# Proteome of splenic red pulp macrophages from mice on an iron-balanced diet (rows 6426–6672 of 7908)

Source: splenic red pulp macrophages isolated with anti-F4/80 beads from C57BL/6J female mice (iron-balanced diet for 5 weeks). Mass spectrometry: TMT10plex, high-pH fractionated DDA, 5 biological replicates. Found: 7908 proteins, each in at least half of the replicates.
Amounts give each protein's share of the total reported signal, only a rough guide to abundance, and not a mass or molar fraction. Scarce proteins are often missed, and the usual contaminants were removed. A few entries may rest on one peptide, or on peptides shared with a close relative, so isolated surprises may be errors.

| Rank | Gene name | Name | Share (ppm) |
| --- | --- | --- | --- |
| 6426 | Crlf2 | Cytokine receptor-like factor 2 | 9.4 |
| 6427 | Tbxa2r | Thromboxane A2 receptor | 9.4 |
| 6428 | Prkci | Protein kinase C iota type | 9.4 |
| 6429 | Fastkd2 | FAST kinase domain-containing protein 2, mitochondrial | 9.4 |
| 6430 | Palm3 | Paralemmin-3 | 9.4 |
| 6431 | Cadm1 | Cell adhesion molecule 1 | 9.4 |
| 6432 | Il6ra | Interleukin-6 receptor subunit alpha | 9.4 |
| 6433 | Lsm11 | U7 snRNA-associated Sm-like protein LSm11 | 9.4 |
| 6434 | Snrpc | U1 small nuclear ribonucleoprotein C | 9.4 |
| 6435 | Serpina6 | Corticosteroid-binding globulin | 9.4 |
| 6436 | Ahsp | Alpha-hemoglobin-stabilizing protein | 9.4 |
| 6437 | Abcb9 | ABC-type oligopeptide transporter ABCB9 | 9.3 |
| 6438 | Znf687 | Zinc finger protein 687 | 9.3 |
| 6439 | Fahd1 | Oxaloacetate tautomerase FAHD1, mitochondrial | 9.3 |
| 6440 | Rnf126 | E3 ubiquitin-protein ligase RNF126 | 9.3 |
| 6441 | Rmdn2 | Regulator of microtubule dynamics protein 2 | 9.3 |
| 6442 | Fpgs | Folylpolyglutamate synthase, mitochondrial | 9.3 |
| 6443 | Cep85 | Centrosomal protein of 85 kDa | 9.3 |
| 6444 | Fam78a | Family with sequence similarity 78, member A | 9.3 |
| 6445 | Zfyve21 | Zinc finger FYVE domain-containing protein 21 | 9.3 |
| 6446 | Melk | Maternal embryonic leucine zipper kinase | 9.3 |
| 6447 | Ablim1 | Actin-binding LIM protein 1 | 9.3 |
| 6448 | Trit1 | tRNA dimethylallyltransferase | 9.3 |
| 6449 | Alg11 | GDP-Man:Man(3)GlcNAc(2)-PP-Dol alpha-1,2-mannosyltransferase | 9.2 |
| 6450 | Cct6b | T-complex protein 1 subunit zeta-2 | 9.2 |
| 6451 | Hspa1l | Heat shock 70 kDa protein 1-like | 9.2 |
| 6452 | Ccdc175 | Coiled-coil domain-containing protein 175 | 9.2 |
| 6453 | Ctla2a | Protein CTLA-2-alpha | 9.2 |
| 6454 | Pde4d | Phosphodiesterase | 9.2 |
| 6455 | Bloc1s4 | Biogenesis of lysosome-related organelles complex 1 subunit 4 | 9.2 |
| 6456 | Rufy2 | RUN and FYVE domain-containing 2 | 9.2 |
| 6457 | Incenp | Inner centromere protein | 9.2 |
| 6458 | Pih1d1 | PIH1 domain-containing protein 1 | 9.2 |
| 6459 | Il18r1 | Interleukin-18 receptor 1 | 9.2 |
| 6460 | Epor | Erythropoietin receptor | 9.2 |
| 6461 | Ptcd1 | Pentatricopeptide repeat-containing protein 1, mitochondrial | 9.1 |
| 6462 | Gbp11 | Guanylate binding protein 11 | 9.1 |
| 6463 | Ramp1 | Receptor activity-modifying protein 1 | 9.1 |
| 6464 | Rbbp9 | Putative hydrolase RBBP9 | 9.1 |
| 6465 | Ccdc12 | Coiled-coil domain-containing protein 12 | 9.1 |
| 6466 | Eaf1 | ELL-associated factor 1 | 9.1 |
| 6467 | Gzmb | Granzyme B(G,H) | 9.1 |
| 6468 | Tcp11l1 | T-complex protein 11-like protein 1 | 9.1 |
| 6469 | Cd274 | CD274 antigen | 9.1 |
| 6470 | Itgb1bp1 | Integrin beta-1-binding protein 1 | 9.1 |
| 6471 | Afmid | Kynurenine formamidase | 9.1 |
| 6472 | Pkn3 | Serine/threonine-protein kinase N3 | 9.1 |
| 6473 | Dpm3 | Dolichol-phosphate mannosyltransferase subunit 3 | 9.1 |
| 6474 | Zfp97 | Protein Zfp97 | 9.1 |
| 6475 | Gnptab | N-acetylglucosamine-1-phosphotransferase subunits alpha/beta | 9.1 |
| 6476 | Kmt5b | Histone-lysine N-methyltransferase KMT5B | 9.1 |
| 6477 | Gbp1 | Guanylate-binding protein 1 | 9.1 |
| 6478 | Haus1 | HAUS augmin-like complex subunit 1 | 9.1 |
| 6479 | Ttc17 | Tetratricopeptide repeat protein 17 | 9 |
| 6480 | Gm28778 | Protein Gm28778 | 9 |
| 6481 | Wwox | WW domain-containing oxidoreductase | 9 |
| 6482 | Adck5 | Uncharacterized aarF domain-containing protein kinase 5 | 9 |
| 6483 | Gstm2 | Glutathione S-transferase Mu 2 | 9 |
| 6484 | F2 | Prothrombin | 9 |
| 6485 | Cdkn2aipnl | CDKN2AIP N-terminal-like protein | 9 |
| 6486 | Rraga | Ras-related GTP-binding protein A | 9 |
| 6487 | Khdrbs2 | KH domain-containing, RNA-binding, signal transduction-associated protein 2 | 9 |
| 6488 | Snx19 | Sorting nexin-19 | 9 |
| 6489 | Cop1 | E3 ubiquitin-protein ligase COP1 | 9 |
| 6490 | Tysnd1 | Peroxisomal leader peptide-processing protease | 9 |
| 6491 | Cfh | Complement factor H | 9 |
| 6492 | Dnm3 | Dynamin-3 | 8.9 |
| 6493 | Epm2aip1 | EPM2A-interacting protein 1 | 8.9 |
| 6494 | Mtrfr | Mitochondrial translation release factor in rescue | 8.9 |
| 6495 | Nat9 | Alpha/beta-tubulin-N-acetyltransferase 9 | 8.9 |
| 6496 | Meaf6 | Chromatin modification-related protein MEAF6 | 8.9 |
| 6497 | Kmt2e | Inactive histone-lysine N-methyltransferase 2E | 8.9 |
| 6498 | Vnn3 | Vascular non-inflammatory molecule 3 | 8.9 |
| 6499 | Tubb2a | Tubulin beta-2A chain | 8.9 |
| 6500 | Fam120c | Constitutive coactivator of PPAR-gamma-like protein 2 | 8.9 |
| 6501 | Tango2 | Transport and Golgi organization 2 homolog | 8.9 |
| 6502 | Cln6 | Protein Cln6 | 8.9 |
| 6503 | Ccdc167 | Coiled-coil domain-containing protein 167 | 8.9 |
| 6504 | Tex30 | Testis-expressed sequence 30 protein | 8.9 |
| 6505 | Mxd4 | Max dimerization protein 4 | 8.9 |
| 6506 | Slc49a4 | Solute carrier family 49 member 4 | 8.8 |
| 6507 | Trim59 | Tripartite motif-containing protein 59 | 8.8 |
| 6508 | Syf2 | Pre-mRNA-splicing factor SYF2 | 8.8 |
| 6509 | Pop7 | Ribonuclease P protein subunit p20 | 8.8 |
| 6510 | Gan | Gigaxonin | 8.8 |
| 6511 | Kif20a | Kinesin-like protein KIF20A | 8.8 |
| 6512 | Slc35b4 | Nucleotide sugar transporter SLC35B4 | 8.8 |
| 6513 | Ext1 | Exostosin-1 | 8.8 |
| 6514 | Mrps34 | Small ribosomal subunit protein mS34 | 8.8 |
| 6515 | L3mbtl2 | Lethal(3)malignant brain tumor-like protein 2 | 8.8 |
| 6516 | Bloc1s3 | Biogenesis of lysosome-related organelles complex 1 subunit 3 | 8.8 |
| 6517 | Kif22 | Kinesin-like protein KIF22 | 8.8 |
| 6518 | Abl1 | Tyrosine-protein kinase ABL1 | 8.8 |
| 6519 | Slc38a5 | Sodium-coupled neutral amino acid transporter 5 | 8.8 |
| 6520 | Hddc2 | 5'-deoxynucleotidase HDDC2 | 8.8 |
| 6521 | Atxn7l3 | Ataxin-7-like protein 3 | 8.8 |
| 6522 | Rc3h2 | Roquin-2 | 8.8 |
| 6523 | Taok2 | Serine/threonine-protein kinase TAO2 | 8.8 |
| 6524 | Ppp6r2 | SAPS domain family, member 2, isoform CRA_a | 8.8 |
| 6525 | Fbxo9 | F-box only protein 9 | 8.7 |
| 6526 | Selplg | P-selectin glycoprotein ligand 1 | 8.7 |
| 6527 | Atpaf2 | ATP synthase mitochondrial F1 complex assembly factor 2 | 8.7 |
| 6528 | Gm21970 | Protein Gm21970 | 8.7 |
| 6529 | Ddx11 | ATP-dependent DNA helicase DDX11 | 8.7 |
| 6530 | Itfg1 | T-cell immunomodulatory protein | 8.7 |
| 6531 | Dusp1 | Dual specificity protein phosphatase 1 | 8.7 |
| 6532 | Dapk3 | Death-associated protein kinase 3 | 8.7 |
| 6533 | Irgc1 | Interferon-gamma-inducible GTPase Ifgge protein | 8.6 |
| 6534 | Akt3 | RAC-gamma serine/threonine-protein kinase | 8.6 |
| 6535 | Rint1 | RAD50-interacting protein 1 | 8.6 |
| 6536 | Casd1 | CAS1 domain-containing protein 1 | 8.6 |
| 6537 | Ctdspl2 | CTD small phosphatase-like protein 2 | 8.6 |
| 6538 | Smtn | Smoothelin | 8.6 |
| 6539 | Coil | Coilin | 8.6 |
| 6540 | Atxn1l | Ataxin-1-like | 8.6 |
| 6541 | Nqo1 | NAD(P)H dehydrogenase [quinone] 1 | 8.6 |
| 6542 | Rpp25l | Ribonuclease P protein subunit p25-like protein | 8.6 |
| 6543 | Ngdn | Neuroguidin | 8.6 |
| 6544 | C2cd3 | C2 domain-containing protein 3 | 8.6 |
| 6545 | St3gal4 | CMP-N-acetylneuraminate-beta-galactosamide-alpha-2,3-sialyltransferase 4 | 8.6 |
| 6546 | Gzf1 | GDNF-inducible zinc finger protein 1 | 8.5 |
| 6547 | Ap1ar | AP1AR | 8.5 |
| 6548 | Tmem123 | Porimin | 8.5 |
| 6549 | Gm29094 | Protein Gm29094 | 8.5 |
| 6550 | Lrp6 | Low-density lipoprotein receptor-related protein 6 | 8.5 |
| 6551 | Pet100 | MCG13005, isoform CRA_c | 8.5 |
| 6552 | Cd7 | T-cell antigen CD7 | 8.5 |
| 6553 | Cyb5d2 | Neuferricin | 8.5 |
| 6554 | Cox17 | Cytochrome c oxidase copper chaperone | 8.5 |
| 6555 | Arsg | Arylsulfatase G | 8.5 |
| 6556 | Trav6-6 | Protein Trav6-6 | 8.5 |
| 6557 | Armc6 | Armadillo repeat-containing protein 6 | 8.5 |
| 6558 | Shq1 | Protein SHQ1 homolog | 8.5 |
| 6559 | Rasgrp4 | RAS guanyl-releasing protein 4 | 8.5 |
| 6560 | Plaur | Plasminogen activator, urokinase receptor, isoform CRA_a | 8.5 |
| 6561 | Tsc1 | Hamartin | 8.5 |
| 6562 | Selenon | Selenoprotein N | 8.5 |
| 6563 | Cacfd1 | Calcium channel flower homolog | 8.5 |
| 6564 | Abhd5 | 1-acylglycerol-3-phosphate O-acyltransferase ABHD5 | 8.5 |
| 6565 | Amz2 | Archaemetzincin-2 | 8.4 |
| 6566 | Rnf135 | E3 ubiquitin-protein ligase RNF135 | 8.4 |
| 6567 | Efr3b | Protein EFR3 homolog B | 8.4 |
| 6568 | Uvssa | UV-stimulated scaffold protein A | 8.4 |
| 6569 | Tsr2 | Pre-rRNA-processing protein TSR2 homolog | 8.4 |
| 6570 | Riox1 | Ribosomal oxygenase 1 | 8.4 |
| 6571 | Tigd4 | Tigger transposable element-derived protein 4 | 8.4 |
| 6572 | Aktip | AKT-interacting protein | 8.4 |
| 6573 | Disc1 | Disrupted in schizophrenia 1 homolog | 8.4 |
| 6574 | Ighv5-17 | Protein Ighv5-17 | 8.4 |
| 6575 | Vsir | RIKEN cDNA 4632428N05, isoform CRA_b | 8.3 |
| 6576 | Rnf185 | E3 ubiquitin-protein ligase RNF185 | 8.3 |
| 6577 | Nupl2 | Nucleoporin-like protein 2 | 8.3 |
| 6578 | Mus81 | Crossover junction endonuclease MUS81 | 8.3 |
| 6579 | Ctse | Cathepsin E | 8.3 |
| 6580 | Rft1 | Protein RFT1 homolog | 8.3 |
| 6581 | Col4a1 | Collagen alpha-1(IV) chain | 8.3 |
| 6582 | Tmem94 | Transmembrane protein 94 | 8.3 |
| 6583 | Kcnn4 | Intermediate conductance calcium-activated potassium channel protein 4 | 8.3 |
| 6584 | Rab2b | Ras-related protein Rab-2B | 8.3 |
| 6585 | Tmc8 | Transmembrane channel-like protein 8 | 8.3 |
| 6586 | Smg5 | Nonsense-mediated mRNA decay factor SMG5 | 8.3 |
| 6587 | Ammecr1l | AMMECR1-like protein | 8.3 |
| 6588 | P18524 | Ig heavy chain V region RF | 8.3 |
| 6589 | Trbv31 | Protein Trbv31 | 8.2 |
| 6590 | Uhrf1bp1 | Protein Uhrf1bp1 | 8.2 |
| 6591 | Ankrd52 | Serine/threonine-protein phosphatase 6 regulatory ankyrin repeat subunit C | 8.2 |
| 6592 | Chpf2 | MCG16489, isoform CRA_a | 8.2 |
| 6593 | Rab11fip5 | Rab11 family-interacting protein 5 | 8.2 |
| 6594 | Bmal1 | Basic helix-loop-helix ARNT-like protein 1 | 8.2 |
| 6595 | Dgkq | Diacylglycerol kinase theta | 8.2 |
| 6596 | Aff4 | AF4/FMR2 family member 4 | 8.2 |
| 6597 | Polr2i | DNA-directed RNA polymerase II subunit RPB9 | 8.2 |
| 6598 | Ccnt2 | Cyclin-T2 | 8.2 |
| 6599 | Tcf7 | Transcription factor 7 | 8.2 |
| 6600 | Gpr68 | G-protein coupled receptor 68 | 8.2 |
| 6601 | Arl6 | ADP-ribosylation factor-like protein 6 | 8.2 |
| 6602 | Rps27 | 40S ribosomal protein S27 | 8.2 |
| 6603 | Mtnd1 | NADH-ubiquinone oxidoreductase chain 1 | 8.1 |
| 6604 | Gskip | GSK3B-interacting protein | 8.1 |
| 6605 | Ighv5-4 | Protein Ighv5-4 | 8.1 |
| 6606 | Ssh1 | Protein phosphatase Slingshot homolog 1 | 8.1 |
| 6607 | Manea | Glycoprotein endo-alpha-1,2-mannosidase | 8.1 |
| 6608 | Stk25 | Serine/threonine-protein kinase 25 | 8.1 |
| 6609 | Zfp809 | Zinc finger protein 809 | 8.1 |
| 6610 | Kbtbd6 | Protein Kbtbd6 | 8.1 |
| 6611 | Mul1 | Mitochondrial ubiquitin ligase activator of NFKB 1 | 8.1 |
| 6612 | Alkbh1 | Nucleic acid dioxygenase ALKBH1 | 8.1 |
| 6613 | Golga1 | Golgin subfamily A member 1 | 8.1 |
| 6614 | L1cam | Neural cell adhesion molecule L1 | 8.1 |
| 6615 | Sytl3 | Synaptotagmin-like protein 3 | 8 |
| 6616 | Ndufa8 | NADH dehydrogenase [ubiquinone] 1 alpha subcomplex subunit 8 | 8 |
| 6617 | Adat3 | Probable inactive tRNA-specific adenosine deaminase-like protein 3 | 8 |
| 6618 | Serpinc1 | Antithrombin-III | 8 |
| 6619 | Cap2 | Adenylyl cyclase-associated protein 2 | 8 |
| 6620 | Znf280d | Zinc finger protein 280D | 8 |
| 6621 | Ankrd54 | Ankyrin repeat domain 54, isoform CRA_c | 8 |
| 6622 | Ripor3 | RIPOR family member 3 | 8 |
| 6623 | Pex11g | Peroxisomal membrane protein 11C | 8 |
| 6624 | Klhl22 | Kelch-like protein 22 | 8 |
| 6625 | Mthfd2l | Bifunctional methylenetetrahydrofolate dehydrogenase/cyclohydrolase 2, mitochondrial | 8 |
| 6626 | Fam96b | Mitotic spindle-associated MMXD complex subunit MIP18 | 8 |
| 6627 | Mapkap1 | Target of rapamycin complex 2 subunit MAPKAP1 | 8 |
| 6628 | Baiap2 | Brain-specific angiogenesis inhibitor 1-associated protein 2 | 8 |
| 6629 | Plcb1 | Phosphoinositide phospholipase C | 8 |
| 6630 | P01675 | Ig kappa chain V-VI region XRPC 44 | 8 |
| 6631 | Ddx19b | Protein Ddx19b | 8 |
| 6632 | Slc66a2 | Solute carrier family 66 member 2 | 8 |
| 6633 | Clec4a1 | C-type lectin domain family 4, member a1 | 8 |
| 6634 | Fhit | Bis(5'-adenosyl)-triphosphatase | 8 |
| 6635 | Mthfsl | 5-formyltetrahydrofolate cyclo-ligase | 8 |
| 6636 | Trmu | Mitochondrial tRNA-specific 2-thiouridylase 1 | 8 |
| 6637 | Slc15a2 | Solute carrier family 15 member 2 | 8 |
| 6638 | Atg9a | Autophagy-related protein 9A | 8 |
| 6639 | Slc11a1 | Natural resistance-associated macrophage protein 1 | 7.9 |
| 6640 | Dmwd | Dystrophia myotonica WD repeat-containing protein | 7.9 |
| 6641 | Plpp1 | Phospholipid phosphatase 1 | 7.9 |
| 6642 | Psmg4 | Proteasome assembly chaperone 4 | 7.9 |
| 6643 | Yif1a | Protein YIF1A | 7.9 |
| 6644 | Prorp | Mitochondrial ribonuclease P catalytic subunit | 7.9 |
| 6645 | Olfr586 | Olfactory receptor | 7.9 |
| 6646 | Glce | D-glucuronyl C5-epimerase | 7.9 |
| 6647 | Rps19bp1 | Active regulator of SIRT1 | 7.9 |
| 6648 | N4bp2 | Protein N4bp2 | 7.9 |
| 6649 | Msl1 | Male-specific lethal 1 homolog | 7.9 |
| 6650 | Map1lc3b | Microtubule-associated protein 1 light chain 3 beta | 7.9 |
| 6651 | Senp8 | Sentrin-specific protease 8 | 7.9 |
| 6652 | Lrrc16a | F-actin-uncapping protein LRRC16A | 7.9 |
| 6653 | Casp8ap2 | CASP8-associated protein 2 | 7.9 |
| 6654 | Coq2 | 4-hydroxybenzoate polyprenyltransferase, mitochondrial | 7.9 |
| 6655 | Parva | Alpha-parvin | 7.9 |
| 6656 | Igkv8-28 | Protein Igkv8-28 | 7.9 |
| 6657 | Cnrip1 | CB1 cannabinoid receptor-interacting protein 1 | 7.9 |
| 6658 | Mef2a | Myocyte-specific enhancer factor 2A | 7.9 |
| 6659 | Camlg | Guided entry of tail-anchored proteins factor CAMLG | 7.9 |
| 6660 | Ccdc7b | 1700008F21Rik protein | 7.9 |
| 6661 | Rybp | RING1 and YY1-binding protein | 7.8 |
| 6662 | Rgs12 | Regulator of G-protein-signaling 12 | 7.8 |
| 6663 | Cic | Protein capicua homolog | 7.8 |
| 6664 | Gpatch4 | G patch domain-containing protein 4 | 7.8 |
| 6665 | Actr6 | Actin-related protein 6 | 7.8 |
| 6666 | Cep44 | Centrosomal protein of 44 kDa | 7.8 |
| 6667 | Noa1 | Nitric oxide-associated protein 1 | 7.8 |
| 6668 | Mpc1 | Mitochondrial pyruvate carrier 1 | 7.8 |
| 6669 | Pank3 | Pantothenate kinase 3 | 7.8 |
| 6670 | Arel1 | Apoptosis-resistant E3 ubiquitin protein ligase 1 | 7.8 |
| 6671 | Tomm22 | Mitochondrial import receptor subunit TOM22 homolog | 7.8 |
| 6672 | Rad51b | DNA repair protein RAD51 homolog 2 | 7.8 |